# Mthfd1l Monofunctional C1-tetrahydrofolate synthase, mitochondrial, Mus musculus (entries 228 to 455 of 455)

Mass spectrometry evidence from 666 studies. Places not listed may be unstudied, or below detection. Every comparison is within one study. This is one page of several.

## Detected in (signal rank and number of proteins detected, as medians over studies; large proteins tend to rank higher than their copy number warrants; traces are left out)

colon [no. 1500 of 3700 (10 studies, middle half 1200 to 1700)]
monocytic MDSCs [no. 1100 of 1900 (1 study)]
podocytes [no. 2100 of 7400 (1 study)]
cortical neurons [no. 1900 of 5500 (7 studies, 760 to 3600)]
aorta [no. 1700 of 4400 (3 studies, 1700 to 2500)]
cecal submucosal edema [no. 1200 of 2100 (1 study)]
muscle [no. 1500 of 3500 (1 study)]
stomach [no. 2300 of 7700 (3 studies, 2000 to 2900)]
hippocampal slice culture [no. 1100 of 1800 (1 study)]
spinal cord [no. 1500 of 3400 (4 studies, 760 to 1900)]
astrocytes [no. 2200 of 6800 (2 studies, 1400 to 2900)]
hippocampal CA pyramidal cell layer [no. 1600 of 3800 (1 study)]
oocytes and preimplantation embryos [no. 1400 of 2600 (1 study)]
Hepa 1-6 cells [no. 2100 of 6100 (2 studies, 1800 to 2400)]
colon enterocytes [no. 1000 of 1500 (1 study)]
hippocampal neurons [no. 2300 of 7300 (2 studies, 1800 to 2800)]
neocortex [no. 2000 of 5100 (1 study)]
nucleus pulposus [no. 1800 of 4300 (1 study)]
glomerulus [no. 2200 of 6200 (4 studies, 1400 to 3400)]
forebrain excitatory neurons [no. 1900 of 4700 (1 study)]
cultured microglia [no. 2400 of 7000 (1 study)]
small intestine [no. 2200 of 6000 (2 studies, 1500 to 3000)]
lung [no. 2200 of 5800 (17 studies, middle half 1700 to 2700)]
circle of Willis [no. 1800 of 4000 (1 study)]
intestine [no. 2500 of 7600 (3 studies, 1200 to 3200)]
retina [no. 2000 of 4800 (7 studies, 1200 to 2700)]
heart [no. 2100 of 5300 (6 studies, 1100 to 3300)]
Purkinje cells [no. 1600 of 2600 (1 study)]
intestinal crypts [no. 1900 of 3800 (2 studies, 1700 to 2100)]
visceral adipose tissue [no. 2500 of 6300 (2 studies, 920 to 4000)]
mast cells [no. 2500 of 6600 (1 study)]
forepaw [no. 1800 of 3500 (1 study)]
brainstem [no. 1800 of 3300 (1 study)]
primary neurons [no. 3100 of 9200 (1 study)]
cortical thymic epithelial cells [no. 1800 of 2900 (1 study)]
mammary xenograft tumor (Homo sapiens with Mus musculus) [no. 3000 of 8300 (1 study)]
gonadal white adipocytes [no. 2900 of 7600 (1 study)]
microglia [no. 2600 of 6000 (7 studies, 1700 to 4500)]
inhibitory forebrain neurons [no. 2000 of 3800 (1 study)]
liver [no. 2600 of 6000 (31 studies, middle half 1900 to 3500)]
Paneth cells [no. 2300 of 4600 (1 study)]
Paneth cells (Mus musculus with Salmonella enterica) [no. 2300 of 4600 (1 study)]
embryonic cerebral cortex [no. 2800 of 6200 (2 studies, 2300 to 3300)]
pancreatic cancer cells [no. 3000 of 7100 (1 study)]
skeletal muscle [no. 3200 of 7500 (2 studies, 2600 to 3700)]
dentate gyrus granule cell layer [no. 2300 of 3700 (1 study)]
olfactory bulb [no. 2300 of 3600 (3 studies, 1500 to 2400)]
cecum [no. 2500 of 4200 (1 study)]
cortico-hippocampal neurons [no. 2400 of 3800 (1 study)]
primary hepatocytes [no. 2700 of 4900 (2 studies, 2600 to 2800)]
kidney [no. 3100 of 6300 (10 studies, middle half 2400 to 3300)]
spermatocytes [no. 3300 of 7000 (1 study)]
subcutaneous white adipose tissue [no. 3200 of 6100 (3 studies, 3100 to 3900)]
hippocampal graft (Homo sapiens with Mus musculus) [no. 3700 of 7600 (1 study)]
heart left ventricle [no. 3100 of 5100 (2 studies, 2900 to 3200)]
brain endothelial cells [no. 2800 of 4300 (5 studies, 1300 to 3100)]
epididymal white adipose tissue [no. 3200 of 5500 (4 studies, 460 to 3900)]
cortical cultures (Mus musculus with Human alphaherpesvirus 1) [no. 2800 of 4100 (1 study)]
subcutaneous adipose tissue [no. 4200 of 8700 (1 study)]
cortical cultures [no. 2900 of 4200 (1 study)]
gonadal adipose tissue [no. 3900 of 6400 (1 study)]
kidney tubules [no. 4000 of 6600 (1 study)]
right atrium [no. 3700 of 5500 (1 study)]
round spermatids [no. 4400 of 7000 (1 study)]
brown adipose tissue [no. 5000 of 7900 (1 study)]

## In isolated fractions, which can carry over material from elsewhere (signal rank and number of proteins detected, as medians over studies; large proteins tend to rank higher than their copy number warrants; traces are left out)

bone marrow, membranes [no. 150 of 8500 (1 study)]
mesothelial cells, membranes [no. 130 of 6000 (1 study)]
embryonic fibroblasts, chromatin gradient fraction 4 [no. 110 of 1900 (1 study)]
hepatic stellate cells, membranes [no. 200 of 3900 (1 study)]
C2C12 cells, cytoplasm [no. 360 of 6900 (1 study)]
splenic dendritic cells, intracellular compartment [no. 180 of 1500 (1 study)]
small intestinal epithelial cells, membranes [no. 400 of 6400 (1 study)]
embryonic fibroblasts, membranes [no. 330 of 3700 (1 study)]
cerebral cortex, synaptic fraction [no. 240 of 1700 (1 study)]
primary myoblasts, cytoplasm [no. 390 of 3800 (1 study)]
GT1-7 cells, mitochondria [no. 390 of 3400 (1 study)]
brain, mitochondria [no. 350 of 2400 (3 studies, 320 to 520)]
cerebral cortex, synaptoneurosomes [no. 540 of 5500 (2 studies, 530 to 560)]
embryonic stem cells, cell surface [no. 230 of 1000 (1 study)]
mesothelial cells, cytosol [no. 380 of 2600 (1 study)]
striatum, synaptic mitochondria [no. 260 of 1000 (1 study)]
brain, membranes [no. 520 of 3900 (3 studies, 330 to 1000)]
embryonic stem cells, cytosol [no. 480 of 3300 (1 study)]
hippocampus, synaptosomes [no. 590 of 4900 (4 studies, 340 to 1200)]
intestinal organoids, mitochondria [no. 440 of 2700 (1 study)]
brain, synaptoneurosomes [no. 560 of 4300 (1 study)]
GT1-7 cells, light organelle pellet [no. 510 of 3500 (1 study)]
pancreas, soluble fraction [no. 590 of 4000 (1 study)]
embryonic stem cells, nuclear extract [no. 540 of 3200 (2 studies, 380 to 700)]
Neuro-2a cells, soluble fraction [no. 360 of 1300 (1 study)]
cerebral cortex, synaptosomes [no. 810 of 6400 (2 studies, 380 to 1200)]
pluripotent stem cells, chromatin [no. 760 of 5600 (1 study)]
pancreas, extracellular matrix-enriched fraction [no. 360 of 1200 (1 study)]
brown adipocytes, mitochondria [no. 600 of 3200 (1 study)]
brain microvessels, microvascular fragments [no. 1100 of 9100 (1 study)]
brain, synaptosomes [no. 470 of 1800 (1 study)]
prefrontal cortex, synaptic membranes [no. 620 of 3100 (1 study)]
striatum synaptosomes, synaptosomes [no. 600 of 2500 (1 study)]
E0771 LM2 cells, plasma membrane [no. 700 of 3300 (1 study)]
hippocampus, FACS-sorted mossy fiber synaptosomes [no. 610 of 2400 (1 study)]
synaptosomes [no. 680 of 3000 (1 study)]
iKras PDAC cells, OOPS organic phase [no. 680 of 2800 (1 study)]
hippocampus, synaptic membranes [no. 730 of 2900 (1 study)]
retina, membranes [no. 890 of 4200 (1 study)]
stem cells, chromatin [no. 900 of 4300 (1 study)]
embryonic stem cells, nucleus [no. 890 of 4200 (3 studies, 740 to 1100)]
T-cell blasts, T-cell immunological synaptosomes [no. 810 of 3300 (1 study)]
striatum, synaptosomes [no. 1300 of 7800 (1 study)]
hepatic stellate cells, cytosol [no. 800 of 3100 (1 study)]
embryonic stem cells, mitotic chromosomes [no. 820 of 3100 (1 study)]
brain, synaptic vesicles [no. 830 of 3100 (1 study)]
brain endothelial cells, extracellular vesicles [no. 1000 of 4900 (1 study)]
hippocampus, P2 membrane fraction [no. 820 of 2900 (1 study)]
cerebellum, synaptic membranes [no. 880 of 3000 (1 study)]
inferior colliculus, synaptosome-enriched P2 fraction [no. 1100 of 4700 (1 study)]
T-cell blasts, exosomes [no. 930 of 3100 (1 study)]
epiblast stem cells, chromatin [no. 1200 of 4000 (1 study)]
embryonic stem cells, chromatin [no. 2300 of 7900 (1 study)]

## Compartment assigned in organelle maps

mitochondrion [cortical neurons, primary neurons, E14TG2a cells]
cytoplasm (UniProt gives mitochondrion) [liver]

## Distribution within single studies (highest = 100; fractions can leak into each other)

glomerular endothelial cells 100, mesangial cells 41, podocytes 2
brain 100, liver 25, kidney 22
spleen 100, thymus 82, lung 51
BV-2 cells 100, cultured microglia 33, microglia 14
brain 100, liver 28, kidney 24
bone marrow 100, spleen 99, brain 83, large intestine 45, down to gonadal adipose tissue 10
fractions of 4T1 cells: blebbisomes 100, motile vesicles 35, 2800 g pellet 15, large extracellular vesicles 8, down to small extracellular vesicles 1

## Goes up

3T3-L1 adipocytes differentiated in culture; Lactobacillus reuteri lysate vs untreated, day 8 of differentiation: 1.8× (n=4)
splenic CD23+ B cells from mice, purified and stimulated in vitro; TLR9 ligand added vs none, in Rock1 knockout B cells stimulated with anti-IgM and anti-CD40: 1.3× (n=4)
single pre-implantation mouse embryos; FOXO inhibitor vs none, both under mTOR inhibitor for 5 days: 1.6× (n=4)
brain of C57BL/6J mice; 4 weeks vs 1 week of age: 2.4× (n=9)
isolated colonic epithelial cells of mice; epithelial Dhps deletion vs floxed control, both infected with Citrobacter rodentium: 1.5× (n=3)
cortex of E15.5 mouse embryos; Yamanaka factor induction (i4F-NES) vs control: 1.8× (n=4)
epididymal visceral white adipose tissue of mice; 4 weeks high-fat diet then 4 weeks chow vs 8 weeks regular chow: quantified only in HFD then chow (n=5)
mouse EPP2 pancreatic cancer cells with doxycycline-induced Cas9; Ctu1 knockout vs control, both with 50 nM rapamycin: 1.6× (n=5)
mouse EPP2 pancreatic cancer cells with doxycycline-induced Cas9; Elp3 knockout vs control, both with 50 nM rapamycin: 1.6× (n=5)
gastrocnemius muscle of adult male mice; COX10 knockout vs wild type: quantified only in COX10 knockout (n=3)
mouse embryonic stem cell-derived gastruloids; 72 h vs 0 h: 1.5× (n=3)
mouse embryonic stem cell-derived gastruloids; 96 h vs 0 h: 1.5× (n=3)
medium conditioned for 24 h by gonadal white adipose tissue adipocytes from high-fat-diet-fed mice; medium from Atg7 knockout adipocytes vs medium from wild type adipocytes, both on high-fat diet: 1.6× (n=4)
ultrapure mitochondria isolated from hearts of 11-week-old mice; Ssbp1 knockout vs control: 9.6× (n=5)
ultrapure mitochondria isolated from hearts of 17-week-old mice; Ssbp1 knockout vs control: 11× (n=5)
heart tissue of mice; heterozygous Chchd10 mutant knock-in vs wild type: 3.5× (n=4)
heart of young mice; cardiac-specific Cox10 knockout vs wild type: 2.6× (n=5)
Percoll-purified mitochondria from hearts of mice; Polrmt knockout vs control: 49× (n=9)
Percoll-purified mitochondria from hearts of mice; Tfam knockout vs control: quantified only in Tfam KO (n=2)
Percoll-purified mitochondria from hearts of mice; Mterf4 knockout vs control: quantified only in Mterf4 KO (n=4)
Percoll-purified mitochondria from hearts of mice; Lrpprc knockout vs control: quantified only in Lrpprc KO (n=3); this study has 2 more such comparisons
NP-40 soluble fraction of left ventricles of 14-17 week old mice; Rbm20 P635L knock-in vs wild type: 1.3× (n=6)
NP-40 soluble fraction of left ventricles of 14-17 week old mice; Rbm20 R636Q knock-in vs wild type: 1.5× (n=6)
kidney of male mice; ischemia-reperfusion injury vs sham, both on control diet: 1.7× (n=3)
kidney of mice with hepatocyte-specific Uox deletion and control mice; liver-specific Uox knockout vs control: 1.7× (n=6)
Slc33a1 knockout KPK mouse lung cancer cells; Slc33a1 knockout with empty vector vs Slc33a1 cDNA add-back: 1.5× (n=3)
mitochondria isolated from liver of adult C3H/HeJ mice; DEN-induced tumor vs saline-treated liver: 11× (n=8)
mitochondria isolated from liver of adult C3H/HeJ mice; DEN-induced tumor vs nontumor tissue of DEN-treated mice: 9.1× (n=9)
liver of mice; CDAHFD vs regular chow: 2× (n=6)
liver of male C57BL/6 mice; CCl4 vs olive oil control: 3× (n=3)
livers of adult female mice after 24 h fasting; hepatocyte Tsc1 knockout with RagA GTP vs wild type: 2.3× (n=4)
liver of mice; advanced NASH (fibrotic) vs normal: 1.8× (n=8)
liver of mice; liver-specific Lonp1 knockout vs wild type: 4.7× (n=3)
cytoplasmic fraction of livers from 3-month-old C57BL/6 mice; hepatocyte-specific Atg7 knockout vs control: 28×
cytoplasmic fraction of livers from 3-month-old C57BL/6 mice; hepatocyte Atg7 knockout with p62 S351A vs control: 22×
cytoplasmic fraction of livers from 3-month-old C57BL/6 mice; hepatocyte Atg7 knockout with p62 T352A vs control: 12×
liver of mice; high-fat diet vs normal chow diet: 3.1× (n=8)
mouse embryonic fibroblast (MEF) cells; osmotic stress (sucrose 450 mosm/L, 24 h) vs control medium, both mock transfected: 1.5× (n=5)
mouse embryonic fibroblast (MEF) cells; osmotic stress (sucrose 450 mosm/L, 24 h) vs control medium, both Bpgm knockdown: 1.6× (n=5)
CD11b-positive microglia isolated from cerebrum of mice; APP NL-G-F knock-in vs wild type, 6 months old: 1.5× (n=3)
CD11b-positive microglia isolated from cerebrum of mice; APP NL-G-F knock-in vs wild type, 12 months old: 1.6× (n=3)
naive CD4+ T cells purified from spleens of mice; 24 h activation with anti-CD3/CD28 vs resting, young mice: 1.6× (n=3)
NIH 3T3 mouse fibroblasts embedded in 3D collagen type I matrices; anoxia vs normoxia, both in stiff collagen matrix: 1.6× (n=3)
primary hepatocytes isolated from liver of adult male C57BL/6NTac mice and 2D-cultured vs liver of adult male C57BL/6NTac mice; 24 h 2D culture of primary hepatocytes vs whole liver: quantified only in Cultured 24 h (n=8)
sorted blood reticulocytes of mice; Ube2h conditional knockout (Vav1-Cre) vs wild type: 1.4× (n=3)
photoreceptor segments of retinas from 2.5-month-old mice; rod-specific Vhl knockout vs control: 4.2× (n=6)
right ventricle of adult mice; high-fat diet, L-NAME and chronic hypoxia vs standard chow diet: 1.6× (n=4)
right ventricle of adult mice; chronic hypoxia vs standard chow diet (normoxia): 2.2× (n=4)

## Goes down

blastocysts from C57BL/6J female x PWK/PhJ male mice, cultured in vitro from 8-cell embryos vs full-grown oocytes of C57BL/6J female mice; blastocyst vs full-grown oocyte: 1.9× (n=2)
single pre-implantation mouse embryos; mTOR inhibitor (5 days) vs normal E4.5: 1.5× (n=4)
naive CD4 T cells sorted from lymph nodes of mice; Cct8 knockout vs wild type, resting: 4.3× (n=3)
in vitro activated cytotoxic T lymphocytes from mouse, maintained in IL-2; Usp30 knockout vs wild type, IL-2 maintained: 2.6× (n=4)
in vitro activated cytotoxic T lymphocytes from mouse, maintained in IL-2; Usp30 knockout vs wild type, both restimulated with anti-CD3 for 4.5 h: 2.5× (n=4)
in vitro activated cytotoxic T lymphocytes from mouse, maintained in IL-2; Usp30 knockout vs wild type, both restimulated with anti-CD3 for 4.5 h plus cycloheximide: 2.8× (n=4)
mouse embryonic fibroblasts; CLPP siRNA vs non-targeting control siRNA: 1.5× (n=4)
mouse embryonic fibroblasts; CLPP siRNA vs control, both treated with 1.5 mM IMT for 48 h: 1.6× (n=4)
epiblast-like cells differentiated for 48 h from mouse J1 embryonic stem cells vs naive mouse J1 embryonic stem cells cultured in 2i/LIF; epiblast-like cells (48 h differentiation) vs naive embryonic stem cells, both wild type: 5.1× (n=3)
immortalized bone-marrow-derived macrophages from mice; Pam3CSK4 priming then transfected Kdo2-lipid A vs untreated: 1.5× (n=3)
immortalized bone-marrow-derived macrophages from mice; Pam3CSK4 priming then transfected lipid IVa vs untreated: 2.3× (n=3)
inguinal white adipose tissue of adult male C57BL/6J mice; high-fat diet-induced obesity vs chow-fed control: 2.3× (n=5)
mini-gut organoids grown from mouse Lgr5+ intestinal stem cells in Matrigel; differentiated enterocyte-like state (Wnt inhibition with IWP-2) vs crypt-like state (Wnt stimulation with CHIR99021): 1.7× (n=3)
mini-gut organoids grown in Matrigel from mouse Lgr5+ intestinal stem cells; differentiated (Wnt inhibition, IWP-2) vs crypt-like (Wnt stimulation, CHIR99021): 1.7× (n=3)
kidney of C57BL/6J mice; 4 weeks vs 1 week of age: 3× (n=10)
mouse kidney medullary (KM) cells; ethanol vs untreated, in wild-type cells: 8.9× (n=3)
mouse kidney medullary (KM) cells; ethanol vs untreated, in Bbs4 knockout cells: 2.7× (n=3)
whole lenses of postnatal day 30 C57BL/6J mice vs whole lenses of postnatal day 1 C57BL/6J mice; postnatal day 30 vs postnatal day 1, wild type: 1.3× (n=3)
liver of male C57BL/6 mice; NPLC0393 vs no NPLC0393, both with CCl4: 1.4× (n=3)
liver of C57BL/6J mice; 4 weeks vs 1 week of age: 4.6× (n=10)
liver of mice; treadmill exercise training vs sedentary, both on a high-fat diet: 1.9× (n=8)

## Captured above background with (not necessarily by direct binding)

APEX2 proximity-labelling streptavidin pull-downs from mouse C2C12 myoblasts; Twinkle-APEX2 vs empty vector: 39× (n=3)
APEX2 proximity-labelling streptavidin pull-downs from mouse C2C12 myoblasts; Twinkle-K320E-APEX2 vs empty vector: 24× (n=3)
anti-FLAG pull-downs from hearts of adult mice; FLAG-MTFP1 pull-down vs wild type control pull-down: 6.2× (n=4)
anti-HA pull-downs from mouse N2a cells stably expressing HA-FLAG-tagged proteins; HA-FLAG-CCNF pull-down vs HA-FLAG-TBC1D7 pull-down: 2.3× (n=3)
anti-CHD1 pull-downs of crosslinked chromatin from mouse prostate adenocarcinoma epithelial cells vs anti-IgG pull-downs of crosslinked chromatin from mouse prostate adenocarcinoma epithelial cells; CHD1 antibody pull-down vs IgG control pull-down: 4.6× (n=2)
antibody-guided proximity-labeling pull-downs from mouse RAW264.7 macrophage cells; SSBP1 antibody vs PABPC1 antibody: 3.5× (n=3)
streptavidin pull-downs of biotinylated proteins from mouse RAW264.7 macrophage cells expressing TurboID; TurboID-TTP pull-down vs TurboID alone, both after epoxomicin for 4 h: 2.6× (n=3)

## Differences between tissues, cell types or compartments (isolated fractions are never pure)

Mus musculus 4T1 cells; big EVs vs small EVs: quantified only in big EVs (n=3)
extracellular vesicles from mouse 4T1 breast cancer cells; MoVes vs small EVs: 48× higher (n=3)
extracellular vesicles from mouse 4T1 breast cancer cells; MoVes vs large EVs: 3.7× higher (n=3)
Mus musculus brain; pericentric heterochromatin vs whole nuclei, brain: quantified only in brain nuclei (n=3)
Mus musculus; brain capillary fraction vs whole brain lysate: 1.7× higher (n=4)
Mus musculus; isolated brain endothelial cells vs full brain tissue: 2× lower (n=4)
Mus musculus; dentate gyrus granule cells vs CA pyramidal cells: 1.8× lower (n=2)
Mus musculus; kidney vs brain: 4.5× lower (n=2)
Mus musculus; kidney vs brain: 4.2× lower (n=2)
Mus musculus; liver vs brain: 4× lower (n=2)
Mus musculus; liver vs brain: 3.6× lower (n=2)
Mus musculus; lung vs kidney: quantified only in lung (n=3)
Mus musculus nuclear extract; lung vs liver, ZT7: 6.4× higher (n=3)
Mus musculus nuclear extract; lung vs liver, ZT10: 3× higher (n=3)
Mus musculus; mesangial cells vs endothelial cells: 2.5× lower (n=5)
Mus musculus; sorted mast cells vs total peritoneal exudate cells: 1.6× lower (n=6)
Mus musculus; podocytes vs endothelial cells: 36× lower (n=5)
Mus musculus; preCFU-E vs preMegE, both wild type: 1.7× higher (n=3)
Mus musculus; outer nuclear layer vs photoreceptor segments, in control mice: 1.8× lower (n=6)
Mus musculus T-cell blasts; TIS vs parental cell lysate: 8.8× lower (n=3)
Mus musculus T-cell blasts; exosomes vs parental cell lysate: 3.9× lower (n=3)
Mus musculus T-cell blasts; TIS vs parental cell lysate: 2.1× lower (n=3)
Mus musculus T-cell blasts; exosomes vs parental cell lysate: 5.4× lower (n=3)

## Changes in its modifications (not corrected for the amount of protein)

S303 phosphorylation (Q3V3R1): mouse Ba/F3 pro-B cells expressing JAK2 V617F; MEK inhibitor vs DMSO: quantified only in DMSO (n=4)
S303 phosphorylation (Q3V3R1): ULK1/ULK2 double knockout mouse embryonic fibroblasts; HBSS starvation (1 h) vs fed DMEM, in ULK1-re-expressing cells: 2.3× higher (n=5)